Title: Protein abundance in human PLC/PRF/5 hepatocellular carcinoma cells [1-287 of 8050]

PLC/PRF/5 is a human hepatocellular carcinoma line known for producing hepatitis B surface antigen. Untreated cells were lysed whole and profiled by label-free data-independent mass spectrometry, with protein amounts estimated by iBAQ.

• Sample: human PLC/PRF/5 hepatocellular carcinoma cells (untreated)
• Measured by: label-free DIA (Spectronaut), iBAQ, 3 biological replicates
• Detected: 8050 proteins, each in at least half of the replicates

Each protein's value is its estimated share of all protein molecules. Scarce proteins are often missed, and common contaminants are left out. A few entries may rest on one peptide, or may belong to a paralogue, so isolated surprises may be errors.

H4C1 (Histone H4): 57000 ppm; ACTB (Actin, cytoplasmic 1): 38000 ppm; EEF1A1 (Elongation factor 1-alpha 1): 28000 ppm; GAPDH (Glyceraldehyde-3-phosphate dehydrogenase): 22000 ppm; H3C15 (Histone H3.2): 20000 ppm; GSTP1 (Glutathione S-transferase P): 14000 ppm; KRT8 (Keratin, type II cytoskeletal 8): 12000 ppm; TUBB4B (Tubulin beta-4B chain): 12000 ppm; PPIA (Peptidyl-prolyl cis-trans isomerase A): 11000 ppm; PFN1 (Profilin-1): 9900 ppm; HSP90AB1 (Heat shock protein HSP 90-beta): 9100 ppm; PKM (Pyruvate kinase PKM): 8900 ppm; KRT18 (Keratin, type I cytoskeletal 18): 8800 ppm; ENO1 (Alpha-enolase): 7800 ppm; PRDX1 (Peroxiredoxin-1): 7600 ppm; PPIB (Peptidyl-prolyl cis-trans isomerase B): 6400 ppm; H1-4 (Histone H1.4): 5800 ppm; ASS1 (Argininosuccinate synthase): 5800 ppm; NME2 (Nucleoside diphosphate kinase B): 5600 ppm; HSPE1 (10 kDa heat shock protein, mitochondrial): 5500 ppm; HSPA8 (Heat shock cognate 71 kDa protein): 4800 ppm.
HSPD1 (60 kDa heat shock protein, mitochondrial): 4700 ppm; ALDH1A1 (Aldehyde dehydrogenase 1A1): 4700 ppm; HSPA5 (Endoplasmic reticulum chaperone BiP): 4700 ppm; CPS1 (Carbamoyl-phosphate synthase [ammonia], mitochondrial): 4300 ppm; PGK1 (Phosphoglycerate kinase 1): 4100 ppm; PDIA3 (Protein disulfide-isomerase A3): 4100 ppm; CFL1 (Cofilin-1): 4000 ppm; P4HB (Protein disulfide-isomerase): 3900 ppm; LDHB (L-lactate dehydrogenase B chain): 3900 ppm; RPS25 (Small ribosomal subunit protein eS25): 3700 ppm; ATP5F1B (ATP synthase F(1) complex subunit beta, mitochondrial): 3600 ppm; LDHA (L-lactate dehydrogenase A chain): 3500 ppm; RPL36 (Large ribosomal subunit protein eL36): 3500 ppm; RAN (GTP-binding nuclear protein Ran): 3500 ppm; RPS18 (Small ribosomal subunit protein uS13): 3500 ppm; RPS28 (Small ribosomal subunit protein eS28): 3500 ppm; ANXA4 (Annexin A4): 3400 ppm; MIF (Macrophage migration inhibitory factor): 3300 ppm; NPM1 (Nucleophosmin): 3300 ppm; HNRNPA1 (Heterogeneous nuclear ribonucleoprotein A1): 3300 ppm; TPI1 (Triosephosphate isomerase): 3300 ppm.
EIF5A (Eukaryotic translation initiation factor 5A-1): 3300 ppm; TUBA1B (Tubulin alpha-1B chain): 3300 ppm; PGD (6-phosphogluconate dehydrogenase, decarboxylating): 3200 ppm; RPL27 (Large ribosomal subunit protein eL27): 3200 ppm; ALDOA (Fructose-bisphosphate aldolase A): 3200 ppm; RPS14 (Small ribosomal subunit protein uS11): 3200 ppm; RPL22 (Large ribosomal subunit protein eL22): 3100 ppm; ATP5F1A (ATP synthase F(1) complex subunit alpha, mitochondrial): 3100 ppm; ANXA2 (Annexin A2): 3100 ppm; PEBP1 (Phosphatidylethanolamine-binding protein 1): 3100 ppm; PDIA6 (Protein disulfide-isomerase A6): 3000 ppm; H1-5 (Histone H1.5): 3000 ppm; PGAM1 (Phosphoglycerate mutase 1): 3000 ppm; VCP (Transitional endoplasmic reticulum ATPase): 2900 ppm; EEF2 (Elongation factor 2): 2900 ppm; MDH2 (Malate dehydrogenase, mitochondrial): 2800 ppm; RPL13 (Large ribosomal subunit protein eL13): 2800 ppm; ERP29 (Endoplasmic reticulum resident protein 29): 2700 ppm; HSPB1 (Heat shock protein beta-1): 2700 ppm; SLC25A5 (ADP/ATP translocase 2): 2700 ppm; RPS3 (Small ribosomal subunit protein uS3): 2700 ppm.
TUBB (Tubulin beta chain): 2700 ppm; RPL14 (Large ribosomal subunit protein eL14): 2700 ppm; RPL4 (Large ribosomal subunit protein uL4): 2600 ppm; HNRNPA2B1 (Heterogeneous nuclear ribonucleoproteins A2/B1): 2600 ppm; RPL18 (Large ribosomal subunit protein eL18): 2500 ppm; HSP90B1 (Endoplasmin): 2500 ppm; AHCY (Adenosylhomocysteinase): 2500 ppm; RPL23A (Large ribosomal subunit protein uL23): 2500 ppm; RPL27A (Large ribosomal subunit protein uL15): 2500 ppm; YWHAB (14-3-3 protein beta/alpha): 2500 ppm; RPS13 (Small ribosomal subunit protein uS15): 2400 ppm; RPS9 (Small ribosomal subunit protein uS4): 2400 ppm; TUBB2A (Tubulin beta-2A chain): 2400 ppm; PRDX6 (Peroxiredoxin-6): 2300 ppm; EEF1G (Elongation factor 1-gamma): 2300 ppm; RPSA (Small ribosomal subunit protein uS2): 2300 ppm; RPL7 (Large ribosomal subunit protein uL30): 2300 ppm; RPL26 (Large ribosomal subunit protein uL24): 2300 ppm; RPL6 (Large ribosomal subunit protein eL6): 2300 ppm; RPL7A (Large ribosomal subunit protein eL8): 2300 ppm; RPLP0 (Large ribosomal subunit protein uL10): 2200 ppm.
RPS8 (Small ribosomal subunit protein eS8): 2200 ppm; RPL12 (Large ribosomal subunit protein uL11): 2200 ppm; IDH1 (Isocitrate dehydrogenase [NADP] cytoplasmic): 2200 ppm; RPL10A (Large ribosomal subunit protein uL1): 2100 ppm; RPS20 (Small ribosomal subunit protein uS10): 2100 ppm; EIF4A1 (Eukaryotic initiation factor 4A-I): 2100 ppm; RPL31 (Large ribosomal subunit protein eL31): 2100 ppm; PARK7 (Parkinson disease protein 7): 2000 ppm; ANXA5 (Annexin A5): 2000 ppm; RPL38 (Large ribosomal subunit protein eL38): 2000 ppm; CLIC1 (Chloride intracellular channel protein 1): 2000 ppm; PDIA4 (Protein disulfide-isomerase A4): 2000 ppm; RPS6 (Small ribosomal subunit protein eS6): 2000 ppm; HSP90AA1 (Heat shock protein HSP 90-alpha): 1900 ppm; RPS16 (Small ribosomal subunit protein uS9): 1900 ppm; RPL35 (Large ribosomal subunit protein uL29): 1900 ppm; HMGB1 (High mobility group protein B1): 1900 ppm; RPS15A (Small ribosomal subunit protein uS8): 1900 ppm; RPL23 (Large ribosomal subunit protein uL14): 1800 ppm; RPS4X (Small ribosomal subunit protein eS4, X isoform): 1800 ppm; HNRNPC (Heterogeneous nuclear ribonucleoproteins C1/C2): 1800 ppm.
RPL29 (Large ribosomal subunit protein eL29): 1800 ppm; ACTA2 (Actin, aortic smooth muscle): 1800 ppm; HNRNPK (Heterogeneous nuclear ribonucleoprotein K): 1800 ppm; ENO2 (Gamma-enolase): 1700 ppm; HSPA9 (Stress-70 protein, mitochondrial): 1700 ppm; S100A11 (Protein S100-A11): 1700 ppm; RPS3A (Small ribosomal subunit protein eS1): 1700 ppm; ARF3 (ADP-ribosylation factor 3): 1600 ppm; RPS17 (Small ribosomal subunit protein eS17): 1600 ppm; SRSF3 (Serine/arginine-rich splicing factor 3): 1600 ppm; CSTB (Cystatin-B): 1600 ppm; RPL13A (Large ribosomal subunit protein uL13): 1600 ppm; RPS27L (Ribosomal protein eS27-like): 1500 ppm; NCL (Nucleolin): 1500 ppm; TAGLN2 (Transgelin-2): 1500 ppm; RPS10 (Small ribosomal subunit protein eS10): 1500 ppm; RPL5 (Large ribosomal subunit protein uL18): 1500 ppm; CALR (Calreticulin): 1500 ppm; RPS19 (Small ribosomal subunit protein eS19): 1500 ppm; RPL8 (Large ribosomal subunit protein uL2): 1500 ppm; HSPA2 (Heat shock-related 70 kDa protein 2): 1500 ppm.
RPL15 (Large ribosomal subunit protein eL15): 1400 ppm; PHB1 (Prohibitin 1): 1400 ppm; MDH1 (Malate dehydrogenase, cytoplasmic): 1400 ppm; RPS7 (Small ribosomal subunit protein eS7): 1400 ppm; RPS21 (Small ribosomal subunit protein eS21): 1400 ppm; RACK1 (Small ribosomal subunit protein RACK1): 1400 ppm; RPL35A (Large ribosomal subunit protein eL33): 1400 ppm; RPL17 (Large ribosomal subunit protein uL22): 1300 ppm; RPL24 (Large ribosomal subunit protein eL24): 1300 ppm; RPL11 (Large ribosomal subunit protein uL5): 1300 ppm; RPL21 (Large ribosomal subunit protein eL21): 1300 ppm; HNRNPU (Heterogeneous nuclear ribonucleoprotein U): 1300 ppm; RPL10 (Large ribosomal subunit protein uL16): 1300 ppm; PHB2 (Prohibitin-2): 1300 ppm; AGR2 (Anterior gradient protein 2 homolog): 1300 ppm; ALDH2 (Aldehyde dehydrogenase, mitochondrial): 1200 ppm; YWHAZ (14-3-3 protein zeta/delta): 1200 ppm; RPL30 (Large ribosomal subunit protein eL30): 1200 ppm; RPS11 (Small ribosomal subunit protein uS17): 1200 ppm; KRT19 (Keratin, type I cytoskeletal 19): 1200 ppm; ATIC (Bifunctional purine biosynthesis protein ATIC): 1200 ppm.
RPL34 (Large ribosomal subunit protein eL34): 1200 ppm; CCT8 (T-complex protein 1 subunit theta): 1200 ppm; RAB1B (Ras-related protein Rab-1B): 1200 ppm; PRDX5 (Peroxiredoxin-5, mitochondrial): 1100 ppm; GANAB (Neutral alpha-glucosidase AB): 1100 ppm; SSR4 (Translocon-associated protein subunit delta): 1100 ppm; CYCS (Cytochrome c): 1100 ppm; NONO (Non-POU domain-containing octamer-binding protein): 1100 ppm; RDX (Radixin): 1100 ppm; GPI (Glucose-6-phosphate isomerase): 1100 ppm; LRRC59 (Leucine-rich repeat-containing protein 59): 1100 ppm; ACTG1 (Actin, cytoplasmic 2): 1000 ppm; RAB11A (Ras-related protein Rab-11A): 1000 ppm; SSBP1 (Single-stranded DNA-binding protein, mitochondrial): 1000 ppm; HNRNPH1 (Heterogeneous nuclear ribonucleoprotein H): 1000 ppm; CCT3 (T-complex protein 1 subunit gamma): 1000 ppm; UBE2N (Ubiquitin-conjugating enzyme E2 N): 1000 ppm; RPS24 (Small ribosomal subunit protein eS24): 1000 ppm; LCP1 (Plastin-2): 1000 ppm; CANX (Calnexin): 1000 ppm; SNRPD2 (Small nuclear ribonucleoprotein Sm D2): 1000 ppm.
TKT (Transketolase): 990 ppm; ARHGDIA (Rho GDP-dissociation inhibitor 1): 980 ppm; GDI2 (Rab GDP dissociation inhibitor beta): 980 ppm; RPS29 (Small ribosomal subunit protein uS14): 970 ppm; XRCC6 (X-ray repair cross-complementing protein 6): 960 ppm; GSTO1 (Glutathione S-transferase omega-1): 960 ppm; RPL32 (Large ribosomal subunit protein eL32): 960 ppm; POTEI (POTE ankyrin domain family member I): 950 ppm; PRDX3 (Thioredoxin-dependent peroxide reductase, mitochondrial): 950 ppm; PRDX4 (Peroxiredoxin-4): 930 ppm; HSPA6 (Heat shock 70 kDa protein 6): 920 ppm; RPS2 (Small ribosomal subunit protein uS5): 920 ppm; FASN (Fatty acid synthase): 920 ppm; AKR1C1 (Aldo-keto reductase family 1 member C1): 920 ppm; RPL19 (Large ribosomal subunit protein eL19): 910 ppm; UGDH (UDP-glucose 6-dehydrogenase): 900 ppm; RPL3 (Large ribosomal subunit protein uL3): 900 ppm; RPS23 (Small ribosomal subunit protein uS12): 890 ppm; RPLP2 (Large ribosomal subunit protein P2): 890 ppm; RAB7A (Ras-related protein Rab-7a): 890 ppm; VDAC1 (Non-selective voltage-gated ion channel VDAC1): 880 ppm.
HSP90B2P (Putative endoplasmin-like protein): 880 ppm; CLTC (Clathrin heavy chain 1): 870 ppm; RPS12 (Small ribosomal subunit protein eS12): 870 ppm; RPL9 (Large ribosomal subunit protein uL6): 860 ppm; TXN (Thioredoxin): 860 ppm; RPS26 (Small ribosomal subunit protein eS26): 850 ppm; PTMA (Prothymosin alpha): 850 ppm; DDX39B (Spliceosome RNA helicase DDX39B): 850 ppm; FABP5 (Fatty acid-binding protein 5): 850 ppm; PCBP2 (Poly(rC)-binding protein 2): 840 ppm; RHOA (Transforming protein RhoA): 840 ppm; RPS5 (Small ribosomal subunit protein uS7): 830 ppm; CCT2 (T-complex protein 1 subunit beta): 830 ppm; SOD2 (Superoxide dismutase [Mn], mitochondrial): 830 ppm; RPN1 (Dolichyl-diphosphooligosaccharide--protein glycosyltransferase subunit 1): 820 ppm; PKLR (Pyruvate kinase PKLR): 820 ppm; NAP1L1 (Nucleosome assembly protein 1-like 1): 810 ppm; PCBP1 (Poly(rC)-binding protein 1): 800 ppm; SNRPD3 (Small nuclear ribonucleoprotein Sm D3): 800 ppm; SET (Protein SET): 800 ppm; PSMA7 (Proteasome subunit alpha type-7): 790 ppm.
UBE2V1 (Ubiquitin-conjugating enzyme E2 variant 1): 790 ppm; RPL28 (Large ribosomal subunit protein eL28): 780 ppm; SLC25A3 (Solute carrier family 25 member 3): 780 ppm; EEF1B2 (Elongation factor 1-beta): 770 ppm; WDR1 (WD repeat-containing protein 1): 770 ppm; HYOU1 (Hypoxia up-regulated protein 1): 770 ppm; SNRPE (Small nuclear ribonucleoprotein E): 770 ppm; ANXA1 (Annexin A1): 760 ppm; SRSF1 (Serine/arginine-rich splicing factor 1): 760 ppm; EEF1D (Elongation factor 1-delta): 750 ppm; PA2G4 (Proliferation-associated protein 2G4): 750 ppm; HNRNPD (Heterogeneous nuclear ribonucleoprotein D0): 740 ppm; FAU (Ubiquitin-like FUBI-ribosomal protein eS30 fusion protein): 720 ppm; S100A10 (Protein S100-A10): 720 ppm; RPL18A (Large ribosomal subunit protein eL20): 710 ppm; RPS15 (Small ribosomal subunit protein uS19): 710 ppm; VAT1 (Synaptic vesicle membrane protein VAT-1 homolog): 710 ppm; CTSD (Cathepsin D): 700 ppm; ST13 (Hsc70-interacting protein): 700 ppm; DDX5 (Probable ATP-dependent RNA helicase DDX5): 700 ppm; GLO1 (Lactoylglutathione lyase): 700 ppm.
CCT6A (T-complex protein 1 subunit zeta): 690 ppm; TCP1 (T-complex protein 1 subunit alpha): 690 ppm; GOT1 (Aspartate aminotransferase, cytoplasmic): 690 ppm; LMNA (Prelamin-A/C): 690 ppm; OAT (Ornithine aminotransferase, mitochondrial): 690 ppm; ACAT1 (Acetyl-CoA acetyltransferase, mitochondrial): 680 ppm; TMA7 (Translation machinery-associated protein 7): 680 ppm; PTGES3 (Prostaglandin E synthase 3): 670 ppm; SUB1 (Activated RNA polymerase II transcriptional coactivator p15): 670 ppm; CAPZB (F-actin-capping protein subunit beta): 670 ppm; STIP1 (Stress-induced-phosphoprotein 1): 670 ppm; EIF2S3 (Eukaryotic translation initiation factor 2 subunit 3): 670 ppm; ATP5PO (ATP synthase peripheral stalk subunit OSCP, mitochondrial): 660 ppm; SND1 (Staphylococcal nuclease domain-containing protein 1): 660 ppm; PABPC1 (Polyadenylate-binding protein 1): 660 ppm; RPLP1 (Large ribosomal subunit protein P1): 660 ppm; IDH2 (Isocitrate dehydrogenase [NADP], mitochondrial): 660 ppm; PLA2G12B (Group XIIB secretory phospholipase A2-like protein): 660 ppm; UBA1 (Ubiquitin-like modifier-activating enzyme 1): 660 ppm; ETFB (Electron transfer flavoprotein subunit beta): 660 ppm; SOD1 (Superoxide dismutase [Cu-Zn]): 660 ppm.
FKBP2 (Peptidyl-prolyl cis-trans isomerase FKBP2): 650 ppm; HINT1 (Adenosine 5'-monophosphoramidase HINT1): 650 ppm; CCT4 (T-complex protein 1 subunit delta): 650 ppm; SLIRP (SRA stem-loop-interacting RNA-binding protein, mitochondrial): 650 ppm; SRSF2 (Serine/arginine-rich splicing factor 2): 650 ppm; PSMA1 (Proteasome subunit alpha type-1): 640 ppm; DDOST (Dolichyl-diphosphooligosaccharide--protein glycosyltransferase 48 kDa subunit): 640 ppm; YBX1 (Y-box-binding protein 1): 640 ppm; FUS (RNA-binding protein FUS): 620 ppm; UCHL1 (Ubiquitin carboxyl-terminal hydrolase isozyme L1): 620 ppm; COX6C (Cytochrome c oxidase subunit 6C): 620 ppm; PAH (Phenylalanine-4-hydroxylase): 610 ppm; HSD17B10 (3-hydroxyacyl-CoA dehydrogenase type-2): 610 ppm; GLUD1 (Glutamate dehydrogenase 1, mitochondrial): 610 ppm; FKBP1A (Peptidyl-prolyl cis-trans isomerase FKBP1A): 610 ppm; ATP5F1C (ATP synthase F(1) complex subunit gamma, mitochondrial): 610 ppm; LGALS3 (Galectin-3): 600 ppm; HNRNPA3 (Heterogeneous nuclear ribonucleoprotein A3): 600 ppm; LASP1 (LIM and SH3 domain protein 1): 600 ppm; SFPQ (Splicing factor, proline- and glutamine-rich): 600 ppm; BLVRB (Flavin reductase (NADPH)): 600 ppm.
COX4I1 (Cytochrome c oxidase subunit 4 isoform 1, mitochondrial): 590 ppm; RAC1 (Ras-related C3 botulinum toxin substrate 1): 590 ppm; MAGEA4 (Melanoma-associated antigen 4): 590 ppm; SYNCRIP (Heterogeneous nuclear ribonucleoprotein Q): 590 ppm; TUBB1 (Tubulin beta-1 chain): 580 ppm; TGM2 (Protein-glutamine gamma-glutamyltransferase 2): 580 ppm; UGP2 (UTP--glucose-1-phosphate uridylyltransferase): 580 ppm; PPA1 (Inorganic pyrophosphatase): 580 ppm; H3-7 (Histone H3-7): 570 ppm; TPT1 (Translationally-controlled tumor protein): 570 ppm; SUMO2 (Small ubiquitin-related modifier 2): 570 ppm; SRSF7 (Serine/arginine-rich splicing factor 7): 560 ppm; SRP14 (Signal recognition particle 14 kDa protein): 560 ppm; HSPA4 (Heat shock 70 kDa protein 4): 560 ppm.

The urea-cycle enzymes CPS1 and ASS1 are among the most abundant proteins, a hepatocyte-like feature. GSTP1, ALDH1A1 and keratins 8 and 18 also rank high.